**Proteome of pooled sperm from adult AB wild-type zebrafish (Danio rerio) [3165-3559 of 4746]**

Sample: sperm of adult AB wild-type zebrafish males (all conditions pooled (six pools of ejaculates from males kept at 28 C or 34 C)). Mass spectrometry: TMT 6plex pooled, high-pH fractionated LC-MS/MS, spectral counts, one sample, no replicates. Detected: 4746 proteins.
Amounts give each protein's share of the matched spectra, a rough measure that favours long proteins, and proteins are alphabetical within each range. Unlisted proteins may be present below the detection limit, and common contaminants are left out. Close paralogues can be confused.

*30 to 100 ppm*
symbol	protein name
aacs	Acetoacetyl-CoA synthetase
aarsd1	Alanyl-tRNA editing protein Aarsd1
abcc9	ATP-binding cassette sub-family C member 9 isoform X1
abcf2a	ATP-binding cassette sub-family F member 2
abcf3	ATP-binding cassette sub-family F member 3
abcg2a	ATP-binding cassette sub-family G member 2 isoform X1
abr	Active breakpoint cluster region-related protein isoform X1
abraxas1	BRCA1-A complex subunit Abraxas 1
ace	Angiotensin-converting enzyme
acp2	Lysosomal acid phosphatase
acsf2	Medium-chain acyl-CoA ligase ACSF2, mitochondrial
acsf3	Acyl-CoA synthetase family member 3
actr10	Actin-related protein 10
adpgk	ADP-dependent glucokinase
ago4	Protein argonaute-4
agpat3	1-acyl-sn-glycerol-3-phosphate acyltransferase gamma
ak3	GTP:AMP phosphotransferase AK3, mitochondrial
aldh1a3	Aldehyde dehydrogenase 1 family member A3
aldoab	Fructose-bisphosphate aldolase
alg11	GDP-Man:Man(3)GlcNAc(2)-PP-Dol alpha-1,2-mannosyltransferase
anpepb.1	Aminopeptidase
aox6	Aldehyde oxidase
apip	Methylthioribulose-1-phosphate dehydratase
apoc4	Apolipoprotein C-IV
apoea	Apolipoprotein E precursor
arhgap10	Rho GTPase-activating protein 10
arl1	ADP-ribosylation factor-like protein 1
arl13b	ADP-ribosylation factor-like protein 13B
armt1	Damage-control phosphatase ARMT1
asmtl	Acetylserotonin O-methyltransferase-like
atad1a	Outer mitochondrial transmembrane helix translocase
atp5if1a	ATPase inhibitor A, mitochondrial
b3gntl1	Queuosine-tRNA galactosyltransferase
bag6	BCL2-associated athanogene 6
baz1a	Bromodomain adjacent to zinc finger domain protein 1A isoform X1
bola3	BolA family member 3
bpnt2	Inositol monophosphatase 3
cacybp	Calcyclin-binding protein
carm1	Histone-arginine methyltransferase CARM1
casp8	Caspase-8 isoform X1
caspa	Caspase a
ccdc51	Coiled-coil domain-containing 51
ccdc90b	Coiled-coil domain-containing 90B
cd2bp2	CD2 antigen (Cytoplasmic tail) binding protein 2
cd63	Tetraspanin
cdc16	Cell division cycle 16 homolog (S. cerevisiae)
cdcp1b	CUB domain containing protein 1b
cenpo	Centromere protein O
cenpt	Centromere protein T isoform X1
cep295	Centrosomal protein of 295 kDa
cep43	Centrosomal protein 43
cep57l1	Centrosomal protein 57kDa-like protein 1
cers4a	Ceramide synthase 4
cetn3	Centrin-3
cgasa	Cyclic GMP-AMP synthase
chmp2b	Charged multivesicular body protein 2b
chmp3	Charged multivesicular body protein 3
chmp4b	Charged multivesicular body protein 4b
chmp6	Charged multivesicular body protein 6
chordc1a	Cysteine and histidine-rich domain (CHORD)-containing 1a
cltb	Clathrin light chain
cmasa	N-acylneuraminate cytidylyltransferase A
cnpy4	Protein canopy 4
cnrip1a	Cannabinoid receptor-interacting protein 1a
coa3a	Cytochrome c oxidase assembly factor 3 homolog, mitochondrial
commd5	COMM domain-containing protein 5
comta	Catechol O-methyltransferase A
comtb	Catechol O-methyltransferase B
copz1	Coatomer subunit zeta
coq10a	Coenzyme Q-binding protein COQ10 homolog A, mitochondrial
coq6	Ubiquinone biosynthesis monooxygenase COQ6, mitochondrial
cox4i1l	Cytochrome c oxidase subunit 4
cpa5	Carboxypeptidase A precursor
cpb1	Carboxypeptidase B
cpn2	Carboxypeptidase N subunit 2 precursor
cpt1a2b	Carnitine O-palmitoyltransferase 1, liver isoform isoform X1
crip1	Cysteine-rich protein 1
crym	Ketimine reductase mu-crystallin
csnk2a2b	Casein kinase 2, alpha prime polypeptide b
ctsa	Carboxypeptidase
cul4a	Cullin-4A
cuzd1.2	CUB and zona pellucida-like domains 1, tandem duplicate 2
cybc1	Cytochrome b-245 chaperone 1 homolog
cyth1a	Cytohesin-1 isoform X1
dbnla	Drebrin-like
dcaf11	DDB1- and CUL4-associated factor 11
dcakd	Dephospho-CoA kinase domain-containing protein
dcp1b	5'-(N(7)-methylguanosine 5'-triphospho)-[mRNA] hydrolase
ddx4	RNA helicase
decr2	Peroxisomal 2,4-dienoyl-CoA reductase [(3E)-enoyl-CoA-producing]
dennd4c	DENN domain-containing protein 4C isoform X1
dhfr	dihydrofolate reductase
dnaaf10	Dynein axonemal assembly factor 10
dnaaf9	Si:ch211-194c3.5
dnajc17	DnaJ (Hsp40) homolog, subfamily C, member 17
dock10	Dedicator of cytokinesis 10
dop1b	Protein dopey-2
dpagt1	UDP-N-acetylglucosamine--dolichyl-phosphate N-acetylglucosaminephosphotransferase
dpy30	Protein dpy-30 homolog
dus3l	tRNA-dihydrouridine(47) synthase
dync1i2a	Cytoplasmic dynein 1 intermediate chain 2 isoform X1
dynlt2b	Dynein light chain Tctex-type protein 2B
dzip1	Cilium assembly protein DZIP1
elmo1	Engulfment and cell motility 1 (ced-12 homolog, C. elegans)
emc2	ER membrane protein complex subunit 2
erlec1	Endoplasmic reticulum lectin
f7i	Coagulation factor VIIi
fa11g10	Ferritin
fabp7b	Fatty acid-binding protein, brain
fadd	FAS-associated death domain protein
faima	Fas apoptotic inhibitory molecule 1
fermt1	FERM domain-containing kindlin 1
fhip2a	Family with sequence similarity 160 member B1
fi14c03	Uncharacterized protein LOC327494
fi32h08	Protein hinderin
foxk1	Forkhead box K1
ftr82	FinTRIM family, member 82
fuca2	Alpha-L-fucosidase
fuom	Fucose mutarotase
gabpb2b	GA-binding protein subunit beta-2
gan	Gigaxonin
gatd1	Glutamine amidotransferase-like class 1 domain-containing protein 1
gb:co360592	Protein MFI-like
gclm	GCS light chain
get4	Golgi to ER traffic protein 4 homolog
glrx	Glrx protein
glula	Glutamine synthetase
gnao1b	Guanine nucleotide-binding protein (G protein), alpha-activating activity polypeptide O, b
gtf2f1	Transcription initiation factor IIF subunit alpha
gtf2h4	General transcription factor IIH subunit 4
gtpbp6	GTP-binding protein 6 isoform X1
hacl1	2-hydroxyacyl-CoA lyase
hck	Tyrosine-protein kinase
heatr4	HEAT repeat-containing protein 4
heatr5b	HEAT repeat-containing 5B
hgh1	Protein HGH1 homolog
hirip3	HIRA-interacting protein 3
hnrnpr	Heterogeneous nuclear ribonucleoprotein R
hook1	Protein Hook homolog 1
hopx	Homeodomain-only protein
hsd17b8	Estradiol 17-beta-dehydrogenase 8
ifi30	Gamma-interferon-inducible lysosomal thiol reductase
ifi35	Interferon-induced 35 kDa protein
inpp5d	phosphatidylinositol-3,4,5-trisphosphate 5-phosphatase
isg15	ISG15 ubiquitin-like modifier
itga3a	Integrin alpha-3 isoform X1
itgb1b.1	Integrin beta
itln3	Intelectin 3
klhl10a	Kelch-like protein 10
knop1	Lysine-rich nucleolar protein 1
kpna4	Importin subunit alpha
kpna6	Importin subunit alpha
lacc1	Laccase (multicopper oxidoreductase) domain-containing 1
lamtor1	Ragulator complex protein LAMTOR1
larp6a	La ribonucleoprotein 6, translational regulator a
lect2.2	Leukocyte cell-derived chemotaxin-2-like
lgals9l3	Galectin
lman2	Lectin, mannose-binding 2
lmf1	Lipase maturation factor
lnpep	Leucyl-cystinyl aminopeptidase isoform X1
LOC100001114	Microtubule-associated protein
LOC100007781	non-specific serine/threonine protein kinase
LOC100535819	mannosyl-glycoprotein endo-beta-N-acetylglucosaminidase
LOC101882863	Dynein heavy chain domain-containing protein 1
LOC101886774	Prolyl endopeptidase
LOC101886910	Cystatin-A5-like
LOC103911763	Zinc finger CCHC domain-containing protein 12-like
LOC108179107	Uncharacterized protein isoform X1
LOC108191643	LIM domain and actin-binding protein 1-like
LOC110440002	non-specific serine/threonine protein kinase
LOC561325	Thiosulfate sulfurtransferase/rhodanese-like domain-containing protein 1
LOC571043	Sodium/potassium/calcium exchanger 2-like
lpp	LIM domain containing preferred translocation partner in lipoma
lyz	lysozyme
macrod1	Mono-ADP ribosylhydrolase 1
mapk12	Mitogen-activated protein kinase 12
mapre1b	Microtubule-associated protein RP/EB family member 1
mat2b	Methionine adenosyltransferase 2 subunit beta
mcm4	DNA replication licensing factor MCM4
mdc1	Mediator of DNA damage checkpoint protein 1
mecp2	Methyl-CpG-binding protein 2
metap1d	Methionine aminopeptidase 1D, mitochondrial
mfge8b	Milk fat globule EGF and factor V/VIII domain-containing b
mlycd	Malonyl-CoA decarboxylase
morn2	MORN repeat-containing 2
mpc2b	Mitochondrial pyruvate carrier
mrps9	28S ribosomal protein S9, mitochondrial
mtor	Serine/threonine-protein kinase TOR
mtpap	Mitochondrial poly(A) polymerase
mydgf	Myeloid-derived growth factor
myo1c	Unconventional myosin-Ic
naa20	N-alpha-acetyltransferase 20
naa40	N-alpha-acetyltransferase 40
nagk	N-acetyl-D-glucosamine kinase
nampt2	Nicotinamide phosphoribosyltransferase
nars2	Probable asparagine--tRNA ligase, mitochondrial isoform X1
nasp	Nuclear autoantigenic sperm protein
ncbp2	Nuclear cap-binding protein subunit 2
ncstn	Nicastrin
neu1	Sialidase-1
nr3c1	Glucocorticoid receptor
nubp2	Cytosolic Fe-S cluster assembly factor nubp2
nusap1	Nucleolar and spindle-associated protein 1
odf3l2a	Outer dense fiber of sperm tails 3-like 2
optn	Optineurin
osbpl9	Oxysterol-binding protein
P5436	UPF0696 protein C11orf68 homolog
pafah1b1b	Lissencephaly-1 homolog B
parp10	Poly [ADP-ribose] polymerase
parvaa	Actopaxin
pcp4l1	Novel protein
pdzd11	PDZ domain-containing protein 11
pfkpb	ATP-dependent 6-phosphofructokinase
pggt1b	Geranylgeranyl transferase type-1 subunit beta
phospho1	Probable phosphatase phospho1
phykpl	5-phosphohydroxy-L-lysine phospho-lyase
pigt	GPI transamidase component PIG-T
pkp1b	Plakophilin 1b
pld1b	Phospholipase
plekhf2	Pleckstrin homology domain-containing family F member 2
pnn	Pinin
pnp5a	Purine nucleoside phosphorylase
pnp6	Purine nucleoside phosphorylase
pole2	DNA polymerase epsilon subunit
pole3	DNA polymerase epsilon subunit 3
polr2h	DNA-directed RNA polymerases I, II, and III subunit RPABC3
pon1	Paraoxonase
pon3.1	Paraoxonase
ppifa	Peptidyl-prolyl cis-trans isomerase
ppp1cab	Serine/threonine-protein phosphatase
ppp1r11	E3 ubiquitin-protein ligase PPP1R11
ppp1r36	Protein phosphatase 1 regulatory subunit 36
ppp1r3f	Si:ch211-167b20.8
ppp4r2b	Serine/threonine-protein phosphatase 4 regulatory subunit 2-B
prune	Exopolyphosphatase PRUNE1
psme3	Proteasome activator complex subunit 3
psmg1	Proteasome assembly chaperone 1
psmg3	Proteasome (Prosome, macropain) assembly Chaperone 3
psph	Phosphoserine phosphatase
ptbp1b	Polypyrimidine tract-binding protein 1
ptk2bb	non-specific protein-tyrosine kinase
ptrh1	peptidyl-tRNA hydrolase
pus3	Zgc:56653
rab11bb	RAB11B, member RAS oncogene family, b
rab21	Ras-related protein Rab-21
rab24	RAB24, member RAS oncogene family
rab32a	Ras-related protein Rab
rab3gap2	Rab3 GTPase-activating protein non-catalytic subunit isoform X1
rabep1	Rab GTPase-binding effector protein 1 isoform X1
rabgef1l	RAB guanine nucleotide exchange factor (GEF) 1
rabggtb	Geranylgeranyl transferase type-2 subunit beta
rad17	Cell cycle checkpoint protein RAD17 isoform X1
ralgapa1	Ral GTPase-activating protein subunit alpha-1 isoform X1
rbks	Ribokinase
rbm25b	RNA-binding motif protein 25b
rbm47	RNA-binding protein 47
rbm8a	RNA-binding protein 8A
rbmx	RNA-binding motif protein, X chromosome
rbp4l	Purpurin
rcn1	Reticulocalbin 1, EF-hand calcium-binding domain
rhogd	Ras homolog gene family, member Ga
ribc1	RIB43A-like with coiled-coils protein 1
ric8b	Chaperone Ric-8B
rint1	RAD50-interacting protein 1
ripk1l	Receptor-interacting protein 1
rnf224	Si:ch211-202f5.2
rnps1	RNA-binding protein with serine-rich domain 1
rplp2	Large ribosomal subunit protein P2
rpz2	Rapunzel 2
rrbp1a	Ribosome binding protein 1
rrm2	Ribonucleoside-diphosphate reductase subunit M2
rsu1	Ras suppressor protein 1 isoform X1
sap30bp	SAP30-binding protein
saraf	Store-operated calcium entry-associated regulatory factor
scamp3	Secretory carrier-associated membrane protein
scly	Selenocysteine lyase
scrib	Protein scribble homolog
sec23b	Protein transport protein SEC23
sec61al1	Protein transport protein Sec61 subunit alpha-like 1
sec61g	Protein transport protein Sec61 subunit gamma
selenow2a	Selenoprotein W, 2a
septin9b	Septin 9b
serpinb1l4	Serpin B6
sfxn4	Sideroflexin-4
sh2d3a	Breast cancer anti-estrogen resistance protein 3-like isoform X1
sh3glb1a	Endophilin-B1
si:ch1073-280e3.1	Complement C2
si:ch211-191d15.2	Iron-sulfur cluster assembly enzyme ISCU, mitochondrial
si:ch211-191o15.6	Si:ch211-191o15.6
si:ch211-202f3.3	Calpain-1 catalytic subunit
si:ch211-203d1.3	protein-serine/threonine phosphatase
si:ch211-213a13.1	Carcinoembryonic antigen-related cell adhesion molecule 1
si:ch211-218c6.8	Apoptosis facilitator Bcl-2-like protein 14
si:ch211-240l19.6	Novel protein
si:ch211-66k16.27	Apoptosis-associated speck-like protein containing a CARD
si:dkey-248g15.3	Si:dkey-248g15.3
si:dkey-31c13.1	Si:dkey-31c13.1
si:dkey-71b5.6	RIIa domain-containing protein
si:dkey-74k8.4	L-asparaginase
si:dkey-7f3.14	Apolipoprotein A-I-like
sigmar1	Sigma non-opioid intracellular receptor 1
slc16a4	Monocarboxylate transporter 5
slc25a20	Mitochondrial carnitine/acylcarnitine carrier protein
slc25a46	Mitochondrial outer membrane protein SLC25A46
slc27a4	long-chain-fatty-acid--CoA ligase
slc35a2	UDP-galactose translocator isoform X1
smad2	Mothers against decapentaplegic homolog 2
smap1	Stromal membrane-associated protein 1 isoform X1
smg1	Serine/threonine-protein kinase SMG1
smim15	Small integral membrane protein 15
snip1	Smad nuclear-interacting protein
snrnp40	Small nuclear ribonucleoprotein 40 (U5)
snrnp70	U1 small nuclear ribonucleoprotein 70 kDa
snx18a	Sorting nexin
snx7	Sorting nexin 7
soul4	SOUL4
sowahd	Ankyrin repeat domain-containing protein SOWAHD
spink2.4	Ovomucoid-like
sra1	Steroid receptor RNA activator 1 isoform X1
srp19	Signal recognition particle 19 kDa protein
stk38a	Serine/threonine kinase 38a
stx16	Syntaxin-16 isoform X1
supt4h1	Transcription elongation factor SPT4
surf4l	Surfeit locus protein 4
svip	Si:ch73-147o17.1
sypl1	Synaptophysin-like 1
taf15	TAF15 RNA polymerase II, TATA box-binding protein (TBP)-associated factor
tamm41	Phosphatidate cytidylyltransferase, mitochondrial
tap2a	ATP-binding cassette, sub-family B (MDR\/TAP), member 3
tbc1d17	TBC1 domain family member 17 isoform X1
tdh2	Uncharacterized protein LOC556781
teni.1	Si:ch1073-67j19.1
terfa	Telomeric repeat-binding factor 2 isoform X1
tex30	Testis-expressed protein 30 isoform X1
tex36	Testis-expressed 36
tex55	Si:dkey-70b23.2
tfg	Protein TFG
thoc5	THO complex subunit 5 homolog
thumpd3	THUMP domain-containing 3
thyn1	Thymocyte nuclear protein 1
timm21	Mitochondrial import inner membrane translocase subunit Tim21
timm50	Mitochondrial import inner membrane translocase subunit TIM50
timm8b	Mitochondrial import inner membrane translocase subunit
tlcd4b	TLC domain-containing protein 4-B
tm4sf21a	Si:ch211-137i24.10
tma16	Translation machinery-associated protein 16
tmed7	Transmembrane emp24 domain-containing protein 7 precursor
tmem263	Transmembrane protein 263
tmem30aa	Cell cycle control protein
tmem41b	Transmembrane protein 41B
tmx1	Thioredoxin-related transmembrane protein 1
tnpo2b	Transportin-2
tpd52l1	Tumor protein D53 isoform X1
tpk1	Thiamine pyrophosphokinase
tpp1	Tripeptidyl-peptidase 1
tprg1	Tprg1 protein
trabd	TraB domain-containing
trip4	Activating signal cointegrator 1
trpt1	tRNA 2'-phosphotransferase 1
tsfm	Elongation factor Ts, mitochondrial
ttc1	Tetratricopeptide repeat protein 1
ttc39a	Tetratricopeptide repeat protein 39A
ttc7b	Tetratricopeptide repeat protein 7B isoform X1
ttc8	Tetratricopeptide repeat protein 8
tubgcp2	Gamma-tubulin complex component
txnrd2.2	thioredoxin-disulfide reductase
u2af1	Splicing factor U2AF 35 kDa subunit
ube2g2	E2 ubiquitin-conjugating enzyme
ubl4a	Ubiquitin-like protein 4A
upk1a	Tetraspanin
vamp8	Vesicle-associated membrane protein 8
vars2	valine--tRNA ligase
vmo1b	Vitelline membrane outer layer 1 homolog b
vps16	Vacuolar protein sorting-associated protein 16 homolog
vps25	Vacuolar protein-sorting-associated protein 25
vps39	Vam6/Vps39-like protein
vps53	Vacuolar protein sorting-associated protein 53 homolog
vtg2	Vitellogenin 2
wdpcp	WD repeat-containing and planar cell polarity effector protein fritz homolog
wdr43	KIAA0007-like protein
xaf1	XIAP-associated factor 1
xgb	X globin
xrcc6	X-ray repair cross-complementing protein 6
xrn2	5'-3' exoribonuclease
zap70	Tyrosine-protein kinase
zbtb8os	Protein archease
zer1	Protein zer-1 homolog
zgc:101851	UPF0538 protein C2orf76 homolog
zgc:136872	Zgc:136872
zgc:174917	phytanoyl-CoA dioxygenase
zgc:77077	15-hydroxyprostaglandin dehydrogenase [NAD(+)]
zgc:85777	medium-chain acyl-CoA dehydrogenase
zmp:0000000624	Uncharacterized protein C7orf50 homolog
zranb2	Zinc finger Ran-binding domain-containing protein 2
zzef1	Zinc finger ZZ-type and EF-hand domain-containing protein 1 isoform X1